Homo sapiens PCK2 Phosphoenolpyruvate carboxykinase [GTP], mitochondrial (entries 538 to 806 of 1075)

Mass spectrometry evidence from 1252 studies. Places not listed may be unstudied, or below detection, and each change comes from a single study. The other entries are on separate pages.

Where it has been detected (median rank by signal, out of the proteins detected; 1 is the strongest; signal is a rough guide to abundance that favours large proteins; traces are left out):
- cardiac microtissue	rank 1500 of 3300 (1 study)
- cerebral organoids	rank 2000 of 5700 (6 studies, 490 to 4900)
- CA1 region of hippocampus	rank 2000 of 5300 (1 study)
- hepatic progenitor cells	rank 1600 of 3400 (1 study)
- SNU-423 cells	rank 2200 of 6600 (1 study)
- vertebra bone marrow	rank 2000 of 5400 (1 study)
- articular chondrocytes	rank 2300 of 7200 (1 study)
- 2102Ep cells	rank 1500 of 3200 (1 study)
- thrombus	rank 1300 of 2300 (1 study)
- MDA-MB-435 cells	rank 1200 of 2000 (1 study)
- BT-549 cells	rank 2100 of 5900 (4 studies, 1100 to 3900)
- medulloblastoma tumor	rank 2500 of 8300 (1 study)
- anterior lens capsule	rank 2000 of 5500 (1 study)
- bone marrow mesenchymal stem cells	rank 1800 of 4000 (3 studies, 960 to 2200)
- cardiac fibroblasts	rank 1600 of 3200 (2 studies, 1100 to 2000)
- HEK293 cells	rank 2300 of 6800 (35 studies, middle half 1500 to 2900)
- A375 cells	rank 2200 of 6000 (13 studies, middle half 1300 to 2600)
- RD cells	rank 2400 of 7700 (2 studies, 1000 to 3900)
- endothelial cells	rank 1400 of 2700 (2 studies, 370 to 2500)
- SCaBER cells	rank 2100 of 5400 (1 study)
- ARPE-19 cells	rank 2300 of 6600 (2 studies, 2100 to 2500)
- PLB-985 cells	rank 2200 of 5900 (1 study)
- colon cancer cells	rank 2200 of 6100 (1 study)
- CD4+CCR6+ T cells	rank 2000 of 5000 (1 study)
- A549-ACE2 cells (Homo sapiens with Severe acute respiratory syndrome coronavirus 2)	rank 2100 of 5700 (3 studies, 1200 to 2500)
- bone marrow leukemic blasts	rank 1300 of 2200 (1 study)
- MO3.13 cells	rank 1400 of 2400 (2 studies, 750 to 2000)
- EOL-1 cells	rank 2200 of 5900 (1 study)
- HSC-6 cells	rank 1600 of 3200 (1 study)
- SCC13 cells	rank 1900 of 4400 (1 study)
- H292 cells	rank 1200 of 1700 (1 study)
- Mast97 cells	rank 2700 of 8700 (1 study)
- PL-21 cells	rank 2200 of 5700 (1 study)
- HPAC cells	rank 1400 of 2400 (1 study)
- skull	rank 1900 of 4200 (2 studies, 1800 to 1900)
- trophectoderm-like cells	rank 2700 of 8600 (1 study)
- prefrontal cortex	rank 2700 of 8500 (1 study)
- A549-ACE2 cells	rank 2200 of 5700 (3 studies, 1100 to 2400)
- SET-2 cells	rank 2200 of 5900 (1 study)
- iPSC-derived cortical neurons	rank 2000 of 4600 (1 study)
- colon submucosa/wall	rank 1600 of 3000 (1 study)
- RCC4 cells	rank 2300 of 6300 (1 study)
- medulloblastoma	rank 2600 of 7700 (2 studies, 2500 to 2700)
- NCI-H838 cells	rank 1700 of 3100 (1 study)
- OMM2.5 cells	rank 1700 of 3400 (1 study)
- Expi293F cells	rank 1700 of 3400 (1 study)
- B-ALL cells	rank 1300 of 1800 (1 study)
- IMR-90 cells	rank 2600 of 7500 (1 study)
- iPSC-derived cardioids	rank 2000 of 4600 (1 study)
- HFF-1 cells (Homo sapiens with Monkeypox virus)	rank 1700 of 3000 (1 study)
- Jurkat cells	rank 2500 of 6800 (11 studies, middle half 2000 to 2800)
- umbilical vein endothelial cells	rank 2300 of 5900 (3 studies, 1400 to 2400)
- vertebra	rank 2300 of 5700 (1 study)
- lymph node	rank 1400 of 2000 (1 study)
- NCI-H1650 cells	rank 1800 of 3300 (1 study)
- VCaP cells	rank 2600 of 7100 (1 study)
- A549 cells (Homo sapiens with Severe acute respiratory syndrome coronavirus 2)	rank 2100 of 4500 (3 studies, 1700 to 2100)
- pelvis bone marrow	rank 2300 of 5500 (1 study)
- skull bone marrow	rank 2000 of 4300 (1 study)
- SF188 cells	rank 1600 of 2800 (1 study)
- left atrium	rank 2200 of 5300 (1 study)
- aortic valve	rank 1900 of 3800 (1 study)
- H1944 cells	rank 1600 of 2700 (1 study)
- hCMEC/D3 cells	rank 2300 of 5500 (2 studies, 1900 to 2800)
- SK-N-SH cells	rank 1800 of 3300 (1 study)
- iPSC-derived midbrain dopaminergic neurons	rank 2600 of 6800 (2 studies, 1700 to 3400)
- IGROV1 cells	rank 2300 of 5200 (1 study)
- brain endothelial cells	rank 2900 of 8500 (1 study)
- A673 cells	rank 2500 of 6300 (1 study)
- H1688 cells	rank 1500 of 2200 (1 study)
- intracellular in epithelial cells (Pseudomonas aeruginosa with Homo sapiens)	rank 2100 of 4200 (1 study)
- HBEC3-KT cells	rank 2200 of 4600 (1 study)
- MOLT-4 cells	rank 2400 of 5600 (2 studies, 2000 to 2800)
- MM.1S cells	rank 2400 of 5600 (6 studies, 1300 to 2900)
- honeycomb cyst airway	rank 1900 of 3500 (1 study)
- white matter	rank 2300 of 5200 (2 studies, 2300 to 2400)
- epidermis of skin equivalent	rank 2000 of 3700 (1 study)
- prostate tumor orthograft (Homo sapiens with Mus musculus)	rank 1800 of 3000 (1 study)
- SK-N-SH cells (Homo sapiens with Japanese encephalitis virus)	rank 1800 of 3200 (1 study)
- perirhinal cortex	rank 2300 of 4900 (1 study)
- HCT-15 cells	rank 2500 of 5900 (2 studies, 2200 to 2800)
- HEK293 Flp-In cells	rank 3000 of 8400 (1 study)
- liver endothelial cells	rank 3000 of 8400 (1 study)
- cortical organoids	rank 2100 of 4100 (2 studies, 1300 to 2900)
- LM2 cells	rank 2800 of 7400 (1 study)
- JHOC-5 cells	rank 2700 of 6900 (2 studies, 2000 to 3400)
- LN-229 cells	rank 1800 of 2900 (1 study)
- NBL-S cells	rank 2100 of 3900 (1 study)
- SK-N-SH cells (Homo sapiens with West Nile virus)	rank 1900 of 3200 (1 study)
- hESC-derived organoids	rank 2800 of 7200 (1 study)
- QBI-293 cells	rank 2800 of 7000 (1 study)
- cardiac organoids	rank 2400 of 5200 (2 studies, 2400 to 2500)
- conventional CD4+ T cells	rank 1800 of 3000 (1 study)
- MelJuSo cells	rank 2400 of 5000 (2 studies, 940 to 3900)
- lung endothelial cells	rank 3100 of 8500 (1 study)
- U251 cells	rank 2800 of 6600 (2 studies, 2400 to 3100)
- esophageal epithelium	rank 1700 of 2500 (1 study)
- kidney endothelial cells	rank 3200 of 8500 (1 study)
- A549-ACE2 cells (Homo sapiens with Severe acute respiratory syndrome-related coronavirus)	rank 2600 of 5700 (1 study)
- sperm	rank 2400 of 5000 (4 studies, 2000 to 2800)
- SK-MEL-147 cells	rank 3100 of 8000 (1 study)
- cartilage chondrocytes	rank 1900 of 3100 (1 study)
- T-REx-293 cells	rank 3300 of 8900 (1 study)
- WI-38 cells	rank 1700 of 2500 (1 study)
- PC-3 and PC-3M cells	rank 1800 of 2600 (1 study)
- carotid atherosclerotic plaque	rank 2300 of 4400 (1 study)
- BLM cells	rank 3100 of 7700 (1 study)
- Flp-In 293 cells	rank 3100 of 7700 (1 study)
- A549 cells (Homo sapiens with Influenza B virus)	rank 2600 of 5300 (1 study)
- HEK293T cells (Homo sapiens with Severe acute respiratory syndrome coronavirus 2)	rank 2500 of 5200 (1 study)
- 3D bone model	rank 2000 of 3300 (1 study)
- diffuse intrinsic pontine glioma cells	rank 1800 of 2600 (1 study)
- brainstem organoids	rank 1900 of 3000 (1 study)
- cerebellum	rank 2100 of 3600 (2 studies, 2100 to 2200)
- iPSC-derived retinal pigment epithelium	rank 3100 of 7600 (1 study)
- dermal microvascular endothelial cells	rank 2900 of 6700 (2 studies, 2400 to 3500)
- MUTZ-3 cells	rank 2300 of 4200 (1 study)
- NCI-H1975 cells	rank 3200 of 7900 (1 study)
- olfactory mucosa	rank 2100 of 3300 (1 study)
- OMM2.3 cells	rank 2100 of 3300 (1 study)
- entorhinal cortex	rank 2500 of 4800 (1 study)
- substantia nigra	rank 2600 of 5000 (2 studies, 1600 to 3500)
- SEM cells	rank 3300 of 8100 (1 study)
- A375R cells	rank 2800 of 5600 (1 study)
- granulosa cells	rank 2200 of 3400 (1 study)
- CD3+ T cells	rank 2100 of 3100 (1 study)
- lung microvascular endothelial cells	rank 2500 of 4600 (1 study)
- mitral valve	rank 2100 of 3000 (1 study)
- LPS141 cells	rank 3100 of 6600 (1 study)
- AC16 cells (Homo sapiens with Severe acute respiratory syndrome coronavirus 2)	rank 2600 of 4400 (1 study)
- SK-OV-3 cells	rank 2600 of 4400 (4 studies, 510 to 3300)
- HK-2 cells (Homo sapiens with Severe acute respiratory syndrome coronavirus 2)	rank 2600 of 4300 (1 study)
- BxPC-3 cells	rank 2300 of 3400 (2 studies, 2200 to 2300)
- brain microvascular endothelial cells	rank 2700 of 4900 (5 studies, 2000 to 3700)
- low-grade serous ovarian cancer cells	rank 2300 of 3400 (1 study)
- TIG-3 cells	rank 3300 of 6700 (1 study)
- ES-2 cells	rank 2800 of 4800 (1 study)
- brain	rank 2900 of 5100 (3 studies, 2800 to 3200)
- cardiac endothelial cells	rank 3700 of 8400 (1 study)
- skeletal muscle	rank 2900 of 5100 (1 study)
- right atrium	rank 3000 of 5300 (1 study)
- SK-MEL-2 cells	rank 3400 of 6600 (1 study)
- aortic endothelial cells	rank 3900 of 8600 (1 study)
- hippocampus	rank 2700 of 4200 (3 studies, 2000 to 2800)
- MFM223 and MDA-MB-231 cells	rank 3600 of 6900 (1 study)
- iPSC-derived neural cells	rank 3900 of 8300 (1 study)
- blood outgrowth endothelial cells	rank 4000 of 8300 (1 study)
- cerebral cortex	rank 3300 of 5600 (3 studies, 2400 to 3700)
- Flp-In T-REx 293 cells	rank 4000 of 8300 (1 study)
- MNT-1 cells	rank 3400 of 5800 (2 studies, 2100 to 4800)
- SKOV3-IP1 cells	rank 3600 of 6300 (1 study)
- heart left ventricle	rank 3300 of 5500 (1 study)
- frontal cortex	rank 3400 of 5500 (2 studies, 2900 to 4000)
- telencephalic organoids	rank 3600 of 5900 (1 study)
- SK-N-SH cells (Homo sapiens with Severe acute respiratory syndrome coronavirus 2)	rank 3200 of 4600 (1 study)
- EGI-1 cells	rank 3700 of 5800 (1 study)
- EBC-1 cells	rank 4100 of 7100 (1 study)
- hTERT RPE-1 cells	rank 4400 of 7800 (2 studies, 3700 to 5100)
- WM239A cells	rank 4400 of 7200 (1 study)
- endothelial colony forming cells	rank 4700 of 8300 (1 study)
- iPSC-derived neuronal cells	rank 4900 of 7600 (1 study)

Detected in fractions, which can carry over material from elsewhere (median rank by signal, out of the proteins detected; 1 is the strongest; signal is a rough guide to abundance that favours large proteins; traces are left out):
- liver, low-speed pellet	rank 26 of 3600 (1 study)
- kidney tubulointerstitium, extracellular matrix-enriched fraction	rank 21 of 1500 (1 study)
- liver, RIPA-insoluble fraction	rank 24 of 1600 (1 study)
- K562 cells, mitochondria	rank 87 of 3100 (1 study)
- glomerulus, extracellular matrix-enriched fraction	rank 51 of 1100 (1 study)
- fibroblasts, mitochondria	rank 86 of 2300 (1 study)
- SH-SY5Y cells, mitochondria	rank 130 of 3000 (1 study)
- liver, mitochondria	rank 53 of 480 (1 study)
- iPSC-derived cortical neurons, insoluble fraction	rank 140 of 3200 (1 study)
- U2OS cells, mitochondria	rank 110 of 2100 (1 study)
- MIHA cells, extracellular vesicles	rank 120 of 1800 (1 study)
- liver, microsomes	rank 190 of 3800 (1 study)
- liver, RIPA-soluble fraction	rank 150 of 2200 (1 study)
- HCT116 cells, mitochondria	rank 110 of 1000 (1 study)
- liver, S9 fraction	rank 110 of 850 (1 study)
- MCF7 cells, membrane and organelle fraction	rank 160 of 1800 (1 study)
- glomerulus, cellular fraction	rank 200 of 2300 (1 study)
- pancreatic stellate cells, cell surface	rank 180 of 1800 (1 study)
- HD-MB03 cells, nucleus	rank 200 of 2200 (1 study)
- LNCaP cells, extracellular vesicles	rank 290 of 3800 (1 study)
- Caco-2 cells, membranes	rank 250 of 2600 (1 study)
- MCF7 cells, nucleus	rank 160 of 980 (1 study)
- kidney tubulointerstitium, cellular fraction	rank 240 of 2000 (1 study)
- MIA PaCa-2 cells, cell surface	rank 200 of 1300 (1 study)
- primary hepatocytes, culture medium	rank 160 of 870 (1 study)
- HepG2 cells, mitochondria	rank 240 of 1700 (1 study)
- MIA PaCa-2 cells, soluble fraction	rank 270 of 2000 (1 study)
- HEK293T cells, mitochondria	rank 330 of 2800 (3 studies, 170 to 670)
- MOLM-13 cells, mitochondria	rank 290 of 2100 (1 study)
- fibroblasts, organelles	rank 580 of 6700 (1 study)
- K562 cells, mitochondria soluble fraction	rank 330 of 2200 (1 study)
- L363 cells, cell surface	rank 400 of 3000 (1 study)
- C91/PL cells, virions (Homo sapiens with Human T-lymphotropic virus 1)	rank 340 of 2100 (1 study)
- blood serum, depleted of abundant proteins	rank 270 of 1200 (1 study)
- HEK293F cells, cytoplasm	rank 600 of 5700 (1 study)
- virions (Human betaherpesvirus 5 with Homo sapiens)	rank 420 of 2800 (1 study)
- RPMI 8226 cells, cell surface	rank 450 of 2900 (2 studies, 350 to 550)
- fibroblasts, organelles (Homo sapiens with Murine respirovirus)	rank 690 of 6700 (1 study)
- fibroblasts, nucleus	rank 700 of 6600 (1 study)
- HCT116 cells, nucleus	rank 560 of 4100 (2 studies, 140 to 990)
- AGS cells, extracellular vesicles (Homo sapiens with Helicobacter pylori)	rank 350 of 1600 (1 study)
- RS4;11 cells, cell surface	rank 460 of 2600 (1 study)
- fibroblasts, mitochondria-enriched membranes	rank 490 of 3100 (1 study)
- induced pluripotent stem cells, mitochondria-enriched membranes	rank 530 of 3300 (1 study)
- AGS cells, extracellular vesicles	rank 350 of 1400 (1 study)
- U2OS cells, mitochondrial membranes	rank 570 of 3600 (1 study)
- MCF-7 cells, extracellular vesicles	rank 430 of 2100 (1 study)
- fibroblasts, nucleus (Homo sapiens with Murine respirovirus)	rank 790 of 6600 (1 study)
- HEK293 cells, nucleoplasm	rank 580 of 3400 (1 study)
- AMO-1 cells, cell surface	rank 520 of 2600 (3 studies, 350 to 550)
- myeloma plasma cells, cell surface	rank 460 of 2000 (1 study)
- kidney organoids, extracellular matrix	rank 610 of 3500 (1 study)
- K562 cells, NP-40-soluble fraction	rank 770 of 5400 (1 study)
- RT4 cells, amyloid fraction	rank 390 of 1300 (1 study)
- EBV B lymphoblastoid cells, cell surface	rank 590 of 2700 (1 study)
- HEK293 cells, mitochondria	rank 660 of 3100 (6 studies, 140 to 1600)
- MDA-MB-231 cells, membranes	rank 780 of 4300 (1 study)
- HIPEC cells, extracellular vesicles	rank 590 of 2200 (1 study)
- SiHa cells, cytoplasm	rank 590 of 2200 (1 study)
- HAP1 cells, mitochondria	rank 710 of 2700 (1 study)
- foreskin fibroblasts, cytoplasm	rank 1100 of 5900 (1 study)
- BLaER1 cells, chromatin	rank 970 of 4800 (1 study)
- plasma cells, cell surface	rank 840 of 3500 (1 study)
- SUP-B15 cells, cell surface	rank 700 of 2300 (1 study)
- H1299 cells, nuclear inclusions	rank 840 of 3300 (1 study)
- HCT116 cells, cytoplasm	rank 760 of 2700 (1 study)
- pancreatic cancer cell lines, cell surface	rank 870 of 3600 (1 study)
- PC-3 cells, membranes	rank 1000 of 4600 (1 study)
- glioblastoma cells, mitochondria-associated membranes	rank 1300 of 7500 (1 study)
- kidney organoids, cellular fraction	rank 1000 of 4100 (1 study)
- U2OS cells, mitochondria-enriched membranes	rank 980 of 3900 (1 study)
- IMR-90 cells, insoluble fraction	rank 1500 of 7300 (1 study)
- engineered vascular tissue, soluble extract	rank 1500 of 8100 (1 study)
- metastatic melanoma tissue, extracellular vesicles	rank 1400 of 6000 (1 study)
- engineered vascular tissue, ECM-enriched extract (guanidine)	rank 1600 of 7800 (1 study)
- angular gyrus, sarkosyl-insoluble fraction	rank 1600 of 7500 (1 study)
- spinal cord, synaptoneurosomes	rank 1400 of 5500 (1 study)

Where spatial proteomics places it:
- mitochondrion	U2OS cells, Flp-In 293 cells, MRC-5 cells, fibroblasts, HFFF2 cells, liver, HEK293 cells, SGBS adipocytes, THP-1 cells, iNeurons, CFBE41o- cells, A549 cells

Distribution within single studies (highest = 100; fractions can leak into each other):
- MCF7 cells 100, HCC70 cells 90, LCC2 cells 86, HCC1937 cells 68, down to HCC1569 cells 36
- HCC1419 cells 100, MCF7 cells 95, HCC1143 cells 56, T47D cells 48, down to HCC38 cells 28
- SUM185PE cells 100, HCC1937 cells 52, MDA-MB-453 cells 49, MDA-MB-468 cells 38, down to HCC1599 cells 26
- induced pluripotent stem cells 100, neural progenitor cells 2
- hepatocytes 100, Kupffer cells 6, hepatic stellate cells 2, liver sinusoidal endothelial cells 1
- foreskin fibroblasts 100, induced pluripotent stem cells 81, embryoid bodies 56
- induced pluripotent stem cells 100, HT-29 cells 60, RKO cells 41
- Kasumi-1 cells 100, ME-1 cells 72, RS4;11 cells 65, KG-1 cells 64, down to UT-7 cells 3
- RPMI-7951 cells 100, SK-MEL-3 cells 53, A375 cells 52, SH-4 cells 51, down to SK-MEL-1 cells 13
- Kasumi-10 cells 100, MHH-CALL-4 cells 88, COG-LL-356h cells 88, NALM-16 cells 85, down to PF-382 cells 27
- COR-L24 cells 100, SU.86.86 cells 49, TT cells 43, KYSE-270 cells 21
- MIA PaCa-2 cells 100, AsPC-1 cells 64, Hs 766T cells 20, PL45 cells 4
- Caco-2 cells membranes 100
- NUGC cells 100, MKN cells 50, HFE cells 15
- induced pluripotent stem cells 100, iPSC-derived endothelial cells 87, HUVEC 22
- CAL-33 cells 100, Jurkat cells 69, SK-N-AS cells 65, HEK293T cells 33
- U2OS cells 100, HCT116 cells 65, RPE1 cells 34, HEK293T cells 31
- HepG2 cells 100, PLC/PRF/5 cells 27, HuH-6 cells 17, HuH-1 cells 9, down to HLF cells 2
- K562 cells 100, MCF7 cells 88, NCI-H2030 cells 61, A431 cells 41, down to SK-MEL-2 cells 9
- SW1990 cells 100, MIA PaCa-2 cells 63, AsPC-1 cells 53, PANC-1 cells 42, down to Panc 10.05 cells 14
- LNCaP cells 100, HepG2 cells 56, MCF7 cells 11, U2OS cells 7, down to A549 cells 4
- HepG2 cells 100, PLC/PRF/5 cells 26, Huh-6 cells 17, HuH-1 cells 9, down to HLF cells 2
- NCI-H1437 cells culture medium 100, NCI-H23 cells culture medium 78, NCI-H1975 cells culture medium 30
- GIN28 cells 100, astrocytes 38, GIN8 cells 36
- GIN28 cells membranes 100, astrocytes membranes 33, GIN8 cells membranes 32
- pancreatic stellate cells 100, PANC-1 and stellate cell co-culture 22
- A2780 cells 100, CaOV3 cells 45, OVSAHO cells 30, NIH:OVCAR-3 cells 30, down to JHOC-5 cells 5
- gastric tumor tissue 100, gastric tumor tissue immune cells 59, gastric tumor stroma 35
- fractions of neural stem cells: cytosol 100, whole 84, nucleus 22
- K562 cells 100, NOMO-1 cells 41, MOLM-16 cells 27